SCN3A – Sodium channel protein type 3 subunit alpha, Homo sapiens [Q9NY46]

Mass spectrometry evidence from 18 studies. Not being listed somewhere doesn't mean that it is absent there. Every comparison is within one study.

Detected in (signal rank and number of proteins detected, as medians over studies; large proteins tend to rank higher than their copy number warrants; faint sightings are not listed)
• temporal cortex: rank 1600 of 5300 (1 study)
• iPSC-derived cortical neurons: rank 2200 of 4600 (1 study)
• cerebral organoids: rank 3200 of 6100 (1 study)
• iPSC-derived neurons: rank 3400 of 6800 (2 studies, 3300 to 3600)
• induced neurons: rank 3900 of 7600 (3 studies, 3800 to 4900)
• iPSC-derived neural cells: rank 5100 of 8300 (1 study)
• hippocampal graft (Homo sapiens with Mus musculus): rank 5200 of 7600 (1 study)
• iPSC-derived dopaminergic neurons: rank 5600 of 8800 (1 study)

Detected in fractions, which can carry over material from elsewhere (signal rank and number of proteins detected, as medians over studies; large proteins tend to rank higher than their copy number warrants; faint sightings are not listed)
• angular gyrus, sarkosyl-insoluble fraction: rank 1400 of 7500 (1 study)

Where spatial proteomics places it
• plasma membrane: iNeurons

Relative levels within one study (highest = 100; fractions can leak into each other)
• MOLT-14 cells 100, MOLT-17 cells 77, MOLT-4 cells 60, PF-382 cells 59, down to MHH-CALL-2 cells 11

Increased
• human neural stem cells differentiated in culture for 14 days vs human neural stem cells in culture; 14 days of differentiation (PBS) vs undifferentiated: quantified only in PBS (n=3)
• human hiPSC-derived Ngn2-induced neurons vs human hiPSCs; Ngn2-induced neurons (18 days) vs hiPSCs: 8.6-fold (n=2)
• human iPSC-derived cells carrying doxycycline-inducible NGN2, cultured feeder-free; day 7 of neuronal induction vs undifferentiated iPSCs: quantified only in Day 7 neurons (n=3)
• human iPSC-derived cells carrying doxycycline-inducible NGN2, cultured feeder-free; day 14 of neuronal induction vs undifferentiated iPSCs: quantified only in Day 14 neurons (n=3)
• human KOLF2.1J iPSCs differentiated into neurons in culture; day 7 of neuronal differentiation vs undifferentiated iPSCs: 36-fold (n=5)
• human KOLF2.1J iPSCs differentiated into neurons in culture; day 10 of neuronal differentiation vs undifferentiated iPSCs: 72-fold (n=5)
• human KOLF2.1J iPSCs differentiated into neurons in culture; day 14 of neuronal differentiation vs undifferentiated iPSCs: 140-fold (n=5)
• human KOLF2.1J iPSCs differentiated into neurons in culture; day 21 of neuronal differentiation vs undifferentiated iPSCs: 200-fold (n=5)
• human KOLF2.1J iPSCs differentiated into neurons in culture; day 28 of neuronal differentiation vs undifferentiated iPSCs: 280-fold (n=5)

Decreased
• brain tissue from human donors; c9+FTLD-TDP vs healthy control: 2.2-fold (n=10)

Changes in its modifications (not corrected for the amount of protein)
• S623 phosphorylation (Q9NY46): human RPE1 epithelial cells; DYRK1B-SFB overexpression (doxycycline, 36 h) vs DYRK1B control line: 1.4-fold higher (n=2)